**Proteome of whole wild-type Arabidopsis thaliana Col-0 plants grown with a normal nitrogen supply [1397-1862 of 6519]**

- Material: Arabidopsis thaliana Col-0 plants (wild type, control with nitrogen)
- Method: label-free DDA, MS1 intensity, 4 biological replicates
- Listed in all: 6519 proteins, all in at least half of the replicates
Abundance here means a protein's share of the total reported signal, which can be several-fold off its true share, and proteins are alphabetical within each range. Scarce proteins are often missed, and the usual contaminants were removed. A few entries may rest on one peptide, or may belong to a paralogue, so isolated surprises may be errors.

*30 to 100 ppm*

| symbol | protein |
| --- | --- |
| 4CL1 | 4-coumarate--CoA ligase 1 |
| 4CLL7 | 4-coumarate--CoA ligase-like 7 |
| AAC2 | ADP,ATP carrier protein 2, mitochondrial |
| AAO2 | Indole-3-acetaldehyde oxidase |
| AATP2 | ADP,ATP carrier protein 2, chloroplastic |
| ABCF3 | ABC transporter F family member 3 |
| ABCF4 | ABC transporter F family member 4 |
| ABCI8 | Iron-sulfur cluster assembly SufBD family protein ABCI8, chloroplastic |
| ABH1 | Nuclear cap-binding protein subunit 1 |
| ACBP4 | Acyl-CoA-binding domain-containing protein 4 |
| ADT2 | Arogenate dehydratase/prephenate dehydratase 2, chloroplastic |
| AHASS2 | Acetolactate synthase small subunit 2, chloroplastic |
| AIM1 | Peroxisomal fatty acid beta-oxidation multifunctional protein AIM1 |
| AIR12 | Auxin-induced in root cultures protein 12 |
| AK1 | Aspartokinase 1, chloroplastic |
| AKR4C10 | Aldo-keto reductase family 4 member C10 |
| ALDH3F1 | Aldehyde dehydrogenase family 3 member F1 |
| ALIS1 | ALA-interacting subunit 1 |
| AMI1 | Amidase 1 |
| ANN4 | Annexin D4 |
| AP1M2 | AP-1 complex subunit mu-2 |
| ARP2 | Large ribosomal subunit protein uL3y |
| At1g01080 | RNA-binding (RRM/RBD/RNP motifs) family protein |
| At1g04430 | Probable methyltransferase PMT8 |
| At1g05350 | Ubiquitin-like modifier-activating enzyme 5 |
| At1g06550 | 3-hydroxyisobutyryl-CoA hydrolase-like protein 5 |
| At1g06900 | Nardilysin-like |
| At1g11360 | UspA domain-containing protein |
| At1g12800 | S1 domain-containing RBP |
| At1g14210 | Uncharacterized protein |
| At1g19130 | RmlC-like jelly roll fold protein |
| AT1G20220.1 |  |
| At1g20370 | F14O10.3 protein |
| At1g24360 | 3-oxoacyl-[acyl-carrier-protein] reductase, chloroplastic |
| At1g26850 | Probable methyltransferase PMT2 |
| At1g27020 | 2-oxoadipate dioxygenase/decarboxylase |
| At1g27030 | 2-oxoadipate dioxygenase/decarboxylase |
| At1g28350 | Tyrosine--tRNA ligase 2, cytoplasmic |
| AT1G29850.3[2] | double-stranded DNA-binding family protein |
| At1g31730 | AP-4 complex subunit epsilon |
| At1g33040 | Nascent polypeptide-associated complex subunit alpha-like protein 5 |
| At1g33590 | Leucine-rich repeat (LRR) family protein |
| AT1G36390.2 | Chloroplast GrpE 2 |
| At1g42960 | Carboxyltransferase Interactor1 |
| At1g43560 | Thioredoxin Y2, chloroplastic |
| AT1G48860.1 | 5-enolpyruvylshikimate-3-phosphate synthase |
| AT1G49670.2 |  |
| At1g50380 | Prolyl endopeptidase |
| At1g50920 | Nucleolar GTP-binding protein 1 |
| At1g52730 | Serine-threonine kinase receptor-associated protein |
| At1g54780 | UPF0603 protein At1g54780, chloroplastic |
| At1g56580 | SMALLER WITH VARIABLE BRANCHES |
| At1g59960 | NADP-dependent oxidoreductase domain-containing protein |
| At1g64600 | At1g64600 |
| At1g64710 | Alcohol dehydrogenase-like 4 |
| AT1G65540.3 | leucine zipper-EF-hand-containing transmembrane protein 2 |
| At1g66070 | Eukaryotic translation initiation factor 3 subunit J |
| At1g66680 | AR401 |
| At1g70570 | Anthranilate phosphoribosyltransferase |
| At1g75280 | Isoflavone reductase homolog P3 |
| At1g76810 | Translation initiation factor IF-2 like protein |
| At1g77550 | At1g77550 |
| At1g77710 | Ubiquitin-fold modifier 1 |
| At1g80270 | Pentatricopeptide repeat-containing protein At1g80270, mitochondrial |
| At2g04520 | Eukaryotic translation initiation factor 4C |
| At2g20690 | Riboflavin synthase |
| At2g21530 | At2g21530 |
| At2g22400 | Uncharacterized protein At2g22400 |
| At2g24580 | Probable sarcosine oxidase |
| At2g25280 | Protein MEMO1 |
| At2g25355 | Ribosomal RNA-processing protein 40 |
| At2g25910 | 3'-5' exonuclease domain-containing protein / K homology domain-containing protein / KH domain-containing protein |
| At2g25970 | K Homology domain-containing protein |
| At2g26230 | Uricase |
| AT2G26740.1 | soluble epoxide hydrolase |
| At2g27730 | Uncharacterized protein At2g27730, mitochondrial |
| At2g29340 | Tropinone reductase homolog At2g29340 |
| At2g33255 | Haloacid dehalogenase-like hydrolase domain-containing protein At2g33255 |
| At2g34970 | Translation initiation factor eIF2B subunit epsilon |
| At2g35920 | DExH-box ATP-dependent RNA helicase DExH1 |
| At2g36360 | AT2G36360 protein |
| At2g37230 | Large ribosomal subunit protein mL102 (rPPR5) |
| At2g37500 | Arginine biosynthesis bifunctional protein ArgJ, chloroplastic |
| AT2G37970.1 | haem-binding protein 2, cytosolic heme (tetrapyrrole) binding protein 2 |
| At2g38770 | MOS4-ASSOCIATED COMPLEX 7, EMBRYO DEFECTIVE 2765 |
| At2g42690 | Phospholipase A1-IIdelta |
| At2g44920 | Thylakoid lumenal 15 kDa protein 1, chloroplastic |
| At2g47380 | Probable cytochrome c oxidase subunit 5C-1 |
| At2g47970 | NPL4-like protein 2 |
| At3g02730 | Thioredoxin F1, chloroplastic |
| At3g02880 | Probable inactive receptor kinase At3g02880 |
| At3g03980 | NADPH-dependent aldehyde reductase-like protein, chloroplastic |
| AT3G04260.1 | plastid transcriptionally active 3, PIGMENT DEFECTIVE 324 |
| At3g05625 | At3g05625 |
| At3g07230 | Wound-induced basic protein |
| At3g07470 | DUF538 family protein |
| At3g11930 | UspA domain-containing protein |
| At3g13160 | Small ribosomal subunit protein mS79 (rPPR3b) |
| At3g15020 | Malate dehydrogenase 2, mitochondrial |
| At3g15450 | Aluminum induced protein with YGL and LRDR motifs |
| At3g20370 | TRAF-like family protein |
| At3g20790 | NAD(P)-binding Rossmann-fold superfamily protein |
| At3g21140 | Pyridoxamine 5'-phosphate oxidase family protein |
| At3g22120 | cell wall-plasma membrane linker protein |
| AT3G28290.1 |  |
| At3g29185 | BIOGENESIS FACTOR REQUIRED FOR ATP SYNTHASE 1 |
| At3g45190 | SIT4 phosphatase-associated family protein |
| At3g47110 | Putative receptor-like protein kinase At3g47110 |
| AT3G55200.1 | spliceosome-associated protein 130 a, Arabidopsis thaliana spliceosome-associated protein 130 a |
| At3g56460 | Enoyl reductase (ER) domain-containing protein |
| At3g59980 | (thale cress) hypothetical protein |
| At3g60450 | Phosphoglycerate mutase family protein |
| At3g61870 | Plant/protein |
| At3g62360 | Uncharacterized protein At3g62360 |
| AT4G00860.1 | Arabidopsis thaliana ozone-induced protein 1 |
| At4g02860 | D-amino acid racemase2 |
| At4g08520 | Coatomer subunit zeta-3 |
| At4g09040 | Uncharacterized protein AT4g09040 |
| AT4G16450.1 |  |
| At4g17560 | Large ribosomal subunit protein bL19cz |
| At4g21105 | Cytochrome-c oxidase/ electron carrier |
| AT4G22010.1 | SKU5 similar 4 |
| At4g27640 | importin-beta 4 |
| At4g32260 | PIGMENT DEFECTIVE 334 |
| At4g33640 | Costars family protein At4g33640 |
| At4g34730 | Probable ribosome-binding factor A, chloroplastic |
| At4g35850 | Pentatricopeptide repeat-containing protein At4g35850, mitochondrial |
| At4g36390 | CDK5RAP1-like protein |
| At4g36680 | Small ribosomal subunit protein mL103 (rPPR7) |
| At4g37210 | NUCLEAR AUTOANTIGENIC SPERM PROTEIN |
| AT4G38920.1 | vacuolar-type H(+)-ATPase C3 |
| At5g01650 | MIF/D-DT-like 2 |
| At5g02050 | At5g02050 |
| At5g06060 | Tropinone reductase homolog At5g06060 |
| At5g07830 | Heparanase-like protein 1 |
| At5g09620 | Octicosapeptide/Phox/Bem1p family protein |
| At5g10160 | 3-hydroxyacyl-[acyl-carrier-protein] dehydratase |
| At5g11560 | ER membrane protein complex subunit 1 |
| At5g11900 | Translation machinery-associated protein 22 |
| At5g13200 | GEM-like protein 5 |
| At5g13850 | Nascent polypeptide-associated complex subunit alpha-like protein 3 |
| At5g16450 | Putative 4-hydroxy-4-methyl-2-oxoglutarate aldolase 2 |
| At5g19370 | Rhodanese-like/PpiC domain-containing protein 12, chloroplastic |
| At5g20060 | Alpha/beta-Hydrolases superfamily protein |
| At5g21105 | L-ascorbate oxidase |
| At5g24690 | Uncharacterized protein At5g24690 |
| At5g27670 | Probable histone H2A.5 |
| At5g37475 | Eukaryotic translation initiation factor 3 subunit J |
| At5g38344 | Similarity to disease resistance protein |
| At5g39570 | Uncharacterized protein At5g39570 |
| At5g42100 | Glucan endo-1,3-beta-glucosidase 10 |
| At5g42850 | Thioredoxin-like protein Clot |
| AT5G43960.1 |  |
| At5g45170 | Haloacid dehalogenase-like hydrolase (HAD) superfamily protein |
| At5g47030 | ATP synthase subunit delta', mitochondrial |
| At5g47190 | Large ribosomal subunit protein bL19cy |
| AT5G47860.1 |  |
| At5g48960 | HAD-superfamily hydrolase, subfamily IG, 5'-nucleotidase |
| At5g52840 | Probable NADH dehydrogenase [ubiquinone] 1 alpha subcomplex subunit 5, mitochondrial |
| At5g53140 | Probable protein phosphatase 2C 76 |
| At5g54750 | Trafficking protein particle complex subunit |
| AT5G59613.2 |  |
| At5g61510 | Probable quinone oxidoreductase |
| At5g61970 | Signal recognition particle subunit SRP68 |
| At5g65750 | 2-oxoglutarate dehydrogenase, E1 component |
| AT5G65760.1 |  |
| At5g66720 | Probable protein phosphatase 2C 80 |
| ATTI4 | Defensin-like protein 196 |
| BAM3 | Beta-amylase 3, chloroplastic |
| BCA5 | Beta carbonic anhydrase 5, chloroplastic |
| BGLU26 | Beta-glucosidase 26, peroxisomal |
| BIG3 | Brefeldin A-inhibited guanine nucleotide-exchange protein 3 |
| BOB1 | Protein BOBBER 1 |
| BRO1 | Vacuolar-sorting protein BRO1 |
| BXL6 | Probable beta-D-xylosidase 6 |
| CAD1 | Probable cinnamyl alcohol dehydrogenase 1 |
| CATHB3 | Cathepsin B-like protease 3 |
| CBR1 | NADH--cytochrome b5 reductase 1 |
| CCR1 | Cinnamoyl-CoA reductase 1 |
| CDA1 | Cytidine deaminase 1 |
| CHR17 | ISWI chromatin-remodeling complex ATPase CHR17 |
| CIB22 | NADH dehydrogenase [ubiquinone] 1 beta subcomplex subunit 9 |
| CLPP2 | ATP-dependent Clp protease proteolytic subunit 2, mitochondrial |
| CLPP6 | ATP-dependent Clp protease proteolytic subunit 6, chloroplastic |
| CML27 | Probable calcium-binding protein CML27 |
| COX5B-2 | Cytochrome c oxidase subunit 5b-2, mitochondrial |
| COX6B-1 | Cytochrome c oxidase subunit 6b-1 |
| CP31B | RNA-binding protein CP31B, chloroplastic |
| CRC | 12S seed storage protein CRC |
| CSI1 | Protein CELLULOSE SYNTHASE INTERACTIVE 1 |
| CSN1 | COP9 signalosome complex subunit 1 |
| CSN3 | COP9 signalosome complex subunit 3 |
| CSN5A | COP9 signalosome complex subunit 5a |
| CXE5 | Probable carboxylesterase 5 |
| CYC1-1 | Cytochrome c1 1, heme protein, mitochondrial |
| CYN | Cyanate hydratase |
| CYP19-4 | Peptidyl-prolyl cis-trans isomerase CYP19-4 |
| CYP28 | Peptidyl-prolyl cis-trans isomerase CYP28, chloroplastic |
| CYP37 | Peptidyl-prolyl cis-trans isomerase CYP37, chloroplastic |
| CYSD1 | Bifunctional L-3-cyanoalanine synthase/cysteine synthase D1 |
| CYTB5-D | Cytochrome B5 isoform D |
| DDB1A | DNA damage-binding protein 1a |
| DDI1 | Protein DNA-DAMAGE INDUCIBLE 1 |
| DELTA-OAT | Ornithine aminotransferase, mitochondrial |
| DHDPS1 | 4-hydroxy-tetrahydrodipicolinate synthase 1, chloroplastic |
| DPE1 | 4-alpha-glucanotransferase DPE1, chloroplastic/amyloplastic |
| DRP1C | Phragmoplastin DRP1C |
| DRT102 | DNA damage-repair/toleration protein DRT102 |
| DSK2A | Ubiquitin domain-containing protein DSK2a |
| ECH2 | Enoyl-CoA hydratase 2, peroxisomal |
| ECT2 | YTH domain-containing protein ECT2 |
| EFTS | Elongation factor Ts, mitochondrial |
| EIF(ISO)4G2 | Eukaryotic translation initiation factor isoform 4G-2 |
| EIF4G | Eukaryotic translation initiation factor 4G |
| EIF6-2 | Eukaryotic translation initiation factor 6-2 |
| EMB1796 | Pentatricopeptide repeat-containing protein At3g49240, mitochondrial |
| EMB2761 | Threonine--tRNA ligase, chloroplastic/mitochondrial 2 |
| EMB2768 | Tyrosine--tRNA ligase, chloroplastic/mitochondrial |
| ENO3 | Cytosolic enolase 3 |
| ENODL14 | Early nodulin-like protein 14 |
| ENODL15 | Early nodulin-like protein 15 |
| EPSIN1 | Clathrin interactor EPSIN 1 |
| ESM1 | GDSL esterase/lipase ESM1 |
| FAH | Fumarylacetoacetase |
| FAP3 | Fatty-acid-binding protein 3, chloroplastic |
| FBA5 | Fructose-bisphosphate aldolase 5, cytosolic |
| FD3 | Ferredoxin-3, chloroplastic |
| FKBP12 | Peptidyl-prolyl cis-trans isomerase FKBP12 |
| FKBP13 | Peptidyl-prolyl cis-trans isomerase FKBP13, chloroplastic |
| FKBP15-1 | Peptidyl-prolyl cis-trans isomerase FKBP15-1 |
| FLA1 | Fasciclin-like arabinogalactan protein 1 |
| FLA7 | Fasciclin-like arabinogalactan protein 7 |
| FLK | Flowering locus K homology domain |
| FSD2 | Superoxide dismutase [Fe] 2, chloroplastic |
| FSD3 | Superoxide dismutase [Fe] 3, chloroplastic |
| FTRA1 | Ferredoxin-thioredoxin reductase subunit A1, chloroplastic |
| FTRC | Ferredoxin-thioredoxin reductase catalytic chain, chloroplastic |
| FTSH2 | ATP-dependent zinc metalloprotease FTSH 2, chloroplastic |
| FTSH5 | ATP-dependent zinc metalloprotease FTSH 5, chloroplastic |
| FYPP3 | Phytochrome-associated serine/threonine-protein phosphatase 3 |
| GAMMACA3 | Gamma carbonic anhydrase 3, mitochondrial |
| GC5 | Golgin candidate 5 |
| GDPDL1 | Glycerophosphodiester phosphodiesterase GDPDL1 |
| GET3A | ATPase GET3A |
| GH3.15 | Indole-3-acetic acid-amido synthetase GH3.15 |
| GH3.17 | Indole-3-acetic acid-amido synthetase GH3.17 |
| GLTP1 | Glycolipid transfer protein 1 |
| GLX2-2 | Hydroxyacylglutathione hydrolase cytoplasmic |
| GLYR2 | Glyoxylate/succinic semialdehyde reductase 2, chloroplastic |
| GPP1 | (DL)-glycerol-3-phosphatase 1, mitochondrial |
| GPX8 | Probable glutathione peroxidase 8 |
| GRF7 | 14-3-3-like protein GF14 nu |
| GRH1 | GRR1-like protein 1 |
| GRXC4 | Glutaredoxin-C4 |
| GRXS12 | Monothiol glutaredoxin-S12, chloroplastic |
| GRXS14 | Monothiol glutaredoxin-S14, chloroplastic |
| GRXS17 | Monothiol glutaredoxin-S17 |
| GSTU26 | Glutathione S-transferase U26 |
| HAT | Zinc finger BED domain-containing protein DAYSLEEPER |
| HDT1 | Histone deacetylase HDT1 |
| HISN1B | ATP phosphoribosyltransferase 2, chloroplastic |
| HISN2 | Histidine biosynthesis bifunctional protein hisIE, chloroplastic |
| HSP70-15 | Heat shock 70 kDa protein 15 |
| HSP70-2 | Heat shock 70 kDa protein 2 |
| IDH2 | Isocitrate dehydrogenase [NAD] regulatory subunit 2, mitochondrial |
| IF3-2 | Translation initiation factor IF3-2, chloroplastic |
| IGMT5 | Indole glucosinolate O-methyltransferase 5 |
| IMPA4 | Importin subunit alpha-4 |
| IMPDH | Inosine-5'-monophosphate dehydrogenase 1 |
| IMPL1 | Phosphatase IMPL1, chloroplastic |
| INVE | Alkaline/neutral invertase E, chloroplastic |
| IPP1 | Isopentenyl-diphosphate Delta-isomerase I, chloroplastic |
| ISPF | 2-C-methyl-D-erythritol 2,4-cyclodiphosphate synthase, chloroplastic |
| ITPK1 | Inositol-tetrakisphosphate 1-kinase 1 |
| IVD | Isovaleryl-CoA dehydrogenase, mitochondrial |
| JAL34 | Jacalin-related lectin 34 |
| KDSA1 | 2-dehydro-3-deoxyphosphooctonate aldolase 1 |
| KDSA2 | 2-dehydro-3-deoxyphosphooctonate aldolase 2 |
| LA1 | La protein 1 |
| LACS9 | Long chain acyl-CoA synthetase 9, chloroplastic |
| LHCA1 | Chlorophyll a-b binding protein 6, chloroplastic |
| LIF2 | Heterogeneous nuclear ribonucleoprotein Q |
| LON1 | Lon protease homolog 1, mitochondrial |
| LOX1 | Linoleate 9S-lipoxygenase 1 |
| LPA3 | Protein LPA3 |
| LSG1-2 | GTPase LSG1-2 |
| LTP1 | Non-specific lipid-transfer protein 1 |
| LYSA1 | Diaminopimelate decarboxylase 1, chloroplastic |
| MAGO | Protein mago nashi homolog |
| MAP1B | Methionine aminopeptidase 1B, chloroplastic |
| MAP2B | Methionine aminopeptidase 2B |
| MAP70.1 | Microtubule-associated protein 70-1 |
| MEFG2 | Elongation factor G-2, mitochondrial |
| MES10 | Methylesterase 10 |
| MES3 | Methylesterase 3 |
| MFP2 | Peroxisomal fatty acid beta-oxidation multifunctional protein MFP2 |
| MORF8 | Multiple organellar RNA editing factor 8, chloroplastic/mitochondrial |
| MORF9 | Multiple organellar RNA editing factor 9, chloroplastic |
| MPC4 | Mitochondrial pyruvate carrier 4 |
| MPK4 | Mitogen-activated protein kinase 4 |
| MPK6 | Mitogen-activated protein kinase 6 |
| MTK | Methylthioribose kinase |
| NAA25 | N-terminal acetyltransferase B complex auxiliary subunit NAA25 |
| NAD7 | NADH dehydrogenase [ubiquinone] iron-sulfur protein 2 |
| NAD9 | NADH dehydrogenase [ubiquinone] iron-sulfur protein 3 |
| NADP-ME4 | NADP-dependent malic enzyme 4, chloroplastic |
| NAP1;3 | Nucleosome assembly protein 1;3 |
| NAPRT1 | Nicotinate phosphoribosyltransferase 1 |
| ND1 | NADH-ubiquinone oxidoreductase chain 1 |
| NFS2 | Cysteine desulfurase 1, chloroplastic |
| NIA1 | Nitrate reductase [NADH] 1 |
| NIT3 | Nitrilase 3 |
| NMT1 | Phosphoethanolamine N-methyltransferase 1 |
| NMT3 | Phosphoethanolamine N-methyltransferase 3 |
| OPR1 | 12-oxophytodienoate reductase 1 |
| ORP3C | Oxysterol-binding protein-related protein 3C |
| OSCA3.1 | Hyperosmolality-gated Ca2+ permeable channel 3.1 |
| OTU2 | OVARIAN TUMOR DOMAIN-containing deubiquitinating enzyme 2 |
| OVA4 | Tryptophan--tRNA ligase, chloroplastic/mitochondrial |
| OVA5 | Lysine--tRNA ligase, chloroplastic/mitochondrial |
| OVA7 | Serine--tRNA ligase, chloroplastic/mitochondrial |
| P5CSB | Delta-1-pyrroline-5-carboxylate synthase B |
| PAL1 | Phenylalanine ammonia-lyase 1 |
| PANK2 | Pantothenate kinase 2 |
| PAP2 | Probable plastid-lipid-associated protein 2, chloroplastic |
| PAP3 | Probable plastid-lipid-associated protein 3, chloroplastic |
| PAP6 | Plastid-lipid-associated protein 6, chloroplastic |
| PAP8 | Probable plastid-lipid-associated protein 8, chloroplastic |
| PAT | Bifunctional aspartate aminotransferase and glutamate/aspartate-prephenate aminotransferase |
| PAT1 | Anthranilate phosphoribosyltransferase, chloroplastic |
| PBD2 | Proteasome subunit beta type-2-B |
| PCS1 | Glutathione gamma-glutamylcysteinyltransferase 1 |
| PDF1B | Peptide deformylase 1B, chloroplastic/mitochondrial |
| PDIL1-6 | Protein disulfide isomerase-like 1-6 |
| PDS5A | Sister chromatid cohesion protein PDS5 homolog A |
| PER57 | Peroxidase 57 |
| PER8 | Peroxidase 8 |
| petA | Cytochrome f |
| PETE | Plastocyanin minor isoform, chloroplastic |
| PFK7 | ATP-dependent 6-phosphofructokinase 7 |
| PFP-BETA2 | Pyrophosphate--fructose 6-phosphate 1-phosphotransferase subunit beta 2 |
| PHOS34 | Universal stress protein PHOS34 |
| PIN1 | Peptidyl-prolyl cis-trans isomerase Pin1 |
| PIP1-5 | Probable aquaporin PIP1-5 |
| PIP2-2 | Aquaporin PIP2-2 |
| PIP2-4 | Probable aquaporin PIP2-4 |
| PIP2-7 | Aquaporin PIP2-7 |
| PIRL9 | Plant intracellular Ras-group-related LRR protein 9 |
| PK | Pyridoxal kinase |
| PME18 | Pectinesterase/pectinesterase inhibitor 18 |
| PME3 | Pectinesterase/pectinesterase inhibitor 3 |
| PMRT15 | Protein arginine N-methyltransferase 1.5 |
| PPC3-1.2 | Probable protein phosphatase 2C 20 |
| PPD5 | PsbP domain-containing protein 5, chloroplastic |
| PPD6 | PsbP domain-containing protein 6, chloroplastic |
| PPI1 | Proton pump-interactor 1 |
| PPOX1 | Pyridoxine/pyridoxamine 5'-phosphate oxidase 1, chloroplastic |
| PRFB1 | Peptide chain release factor PrfB1, chloroplastic |
| PRMT10 | Protein arginine N-methyltransferase PRMT10 |
| PRMT13 | Probable histone-arginine methyltransferase 1.3 |
| PRS4 | Ribose-phosphate pyrophosphokinase 4 |
| PRXQ | Peroxiredoxin Q, chloroplastic |
| PSA3 | Photosystem I assembly factor PSA3, chloroplastic |
| PSAE2 | Photosystem I reaction center subunit IV B, chloroplastic |
| PSAL | Photosystem I reaction center subunit XI, chloroplastic |
| PSB27-1 | Photosystem II repair protein PSB27-H1, chloroplastic |
| PSB28 | Photosystem II reaction center PSB28 protein, chloroplastic |
| psbE | Cytochrome b559 subunit alpha |
| PSBR | Photosystem II 10 kDa polypeptide, chloroplastic |
| PSRP5 | Large ribosomal subunit protein cL37 |
| PTAC10 | Protein PLASTID TRANSCRIPTIONALLY ACTIVE 10 |
| PTAC16 | Protein PLASTID TRANSCRIPTIONALLY ACTIVE 16, chloroplastic |
| PTP1 | Protein-tyrosine-phosphatase PTP1 |
| PYD3 | Beta-ureidopropionase |
| PYL2 | Abscisic acid receptor PYL2 |
| PYR1 | Abscisic acid receptor PYR1 |
| QCR7-1 | Cytochrome b-c1 complex subunit 7-1, mitochondrial |
| QPT | Nicotinate-nucleotide pyrophosphorylase [carboxylating], chloroplastic |
| QS | Quinolinate synthase, chloroplastic |
| RABA2C | Ras-related protein RABA2c |
| RABA4A | Ras-related protein RABA4a |
| RABD2B | Ras-related protein RABD2b |
| RABG3F | Ras-related protein RABG3f |
| RABH1B | Ras-related protein RABH1b |
| RANBP1B | Ran-binding protein 1 homolog b |
| RBP45A | Polyadenylate-binding protein RBP45A |
| RFNR2 | Ferredoxin--NADP reductase, root isozyme 2, chloroplastic |
| RGLG4 | E3 ubiquitin-protein ligase RGLG4 |
| RH6 | DEAD-box ATP-dependent RNA helicase 6 |
| RHD3 | Protein ROOT HAIR DEFECTIVE 3 |
| RIBA1 | Bifunctional riboflavin biosynthesis protein RIBA 1, chloroplastic |
| RIBA3 | Monofunctional riboflavin biosynthesis protein RIBA 3, chloroplastic |
| RP1 | Pyruvate, phosphate dikinase regulatory protein 1, chloroplastic |
| RPL13 | Large ribosomal subunit protein uL13c |
| RPL13D | Large ribosomal subunit protein eL13x |
| rpl22 | Large ribosomal subunit protein uL22c |
| rpl23-A | Large ribosomal subunit protein uL23cz/uL23cy |
| RPL28 | Large ribosomal subunit protein bL28c |
| RPL31A | Large ribosomal subunit protein eL31z |
| RPL5B | Large ribosomal subunit protein uL18y |
| RPL7A | Large ribosomal subunit protein uL30z |
| RPL8C | Large ribosomal subunit protein uL2x |
| RPP1B | Large ribosomal subunit protein P1z |
| RPS16-1 | Small ribosomal subunit protein bS16cy |
| RPS19C | Small ribosomal subunit protein eS19x |
| RPS21B | Small ribosomal subunit protein eS21z |
| RPS21C | Small ribosomal subunit protein eS21y |
| RPS5A | Small ribosomal subunit protein uS7z |
| RPS6 | Small ribosomal subunit protein bS6c |
| RTNLB1 | Reticulon-like protein B1 |
| S-ACP-DES6 | Stearoyl-[acyl-carrier-protein] 9-desaturase 6, chloroplastic |
| SAD2 | Importin beta-like SAD2 |
| SBP3 | Selenium-binding protein 3 |
| SBT1.4 | Subtilisin-like protease SBT1.4 |
| SCD2 | Coiled-coil domain-containing protein SCD2 |
| SCPL26 | Serine carboxypeptidase-like 26 |
| SDH5 | Succinate dehydrogenase subunit 5, mitochondrial |
| SDH6 | Succinate dehydrogenase subunit 6, mitochondrial |
| SEC13A | Protein transport protein SEC13 homolog A |
| SEC24B | Protein transport protein SEC24 B |
| SHM2 | Serine hydroxymethyltransferase 2, mitochondrial |
| SKD1 | Protein SUPPRESSOR OF K(+) TRANSPORT GROWTH DEFECT 1 |
| SOQ1 | Protein SUPPRESSOR OF QUENCHING 1, chloroplastic |
| SPMS | Spermine synthase |
| SPP | Stromal processing peptidase, chloroplastic |
| SRK2B | Serine/threonine-protein kinase SRK2B |
| SRP-54C | Signal recognition particle subunit SRP54 3 |
| SS1 | Starch synthase 1, chloroplastic/amyloplastic |
| SSU2 | 3-isopropylmalate dehydratase small subunit 2 |
| STR18 | Thiosulfate sulfurtransferase 18 |
| STR4 | Rhodanese-like domain-containing protein 4, chloroplastic |
| STT3A | Dolichyl-diphosphooligosaccharide--protein glycosyltransferase subunit STT3A |
| SYNO | Asparagine--tRNA ligase, chloroplastic/mitochondrial |
| SYT1 | Synaptotagmin-1 |
| TIC22 | Protein TIC 22, chloroplastic |
| TIL | Temperature-induced lipocalin-1 |
| TMN12 | Transmembrane 9 superfamily member 12 |
| TMN8 | Transmembrane 9 superfamily member 8 |
| TOL1 | TOM1-like protein 1 |
| TT9 | Protein TRANSPARENT TESTA 9 |
| TUBA6 | Tubulin alpha-6 chain |
| TUBB9 | Tubulin beta-9 chain |
| U2A' | U2 small nuclear ribonucleoprotein A' |
| UBP12 | Ubiquitin C-terminal hydrolase 12 |
| UCR1-2 | Cytochrome b-c1 complex subunit Rieske-2, mitochondrial |
| UCRQ-1 | Cytochrome b-c1 complex subunit 8-1, mitochondrial |
| UEV1D | Ubiquitin-conjugating enzyme E2 variant 1D |
| UGD3 | UDP-glucose 6-dehydrogenase 3 |
| UGT72B1 | UDP-glycosyltransferase 72B1 |
| UGT74F2 | UDP-glycosyltransferase 74F2 |
| UGT78D1 | Flavonol-3-O-rhamnosyltransferase |
| UGT89C1 | Flavonol 7-O-rhamnosyltransferase |
| UKL4 | Uridine kinase-like protein 4 |
| USP | UDP-sugar pyrophosphorylase |
| VAMP722 | Vesicle-associated membrane protein 722 |
| VHA-F | V-type proton ATPase subunit F |
| VIP1 | Inositol hexakisphosphate and diphosphoinositol-pentakisphosphate kinase VIP1 |
| VPS29 | Vacuolar protein sorting-associated protein 29 |
| VPS35A | Vacuolar protein sorting-associated protein 35A |
| VSR4 | Vacuolar-sorting receptor 4 |
| VTE3 | 2-methyl-6-phytyl-1,4-hydroquinone methyltransferase, chloroplastic |
| WHY3 | Single-stranded DNA-binding protein WHY3, chloroplastic |
| WPP2 | WPP domain-containing protein 2 |
| XTH4 | Xyloglucan endotransglucosylase/hydrolase protein 4 |
| XTH7 | Probable xyloglucan endotransglucosylase/hydrolase protein 7 |
| YMF19 | ATP synthase protein YMF19 |